Title: REEP2 (Receptor expression-enhancing protein) in Sus scrofa

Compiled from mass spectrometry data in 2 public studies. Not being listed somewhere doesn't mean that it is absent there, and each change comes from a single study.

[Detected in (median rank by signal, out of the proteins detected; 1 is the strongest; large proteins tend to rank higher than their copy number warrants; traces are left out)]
- cerebral cortex — no. 2500 of 4600 (1 study)
- caudate nucleus — no. 3000 of 5100 (1 study)
- pituitary gland — no. 3900 of 6400 (1 study)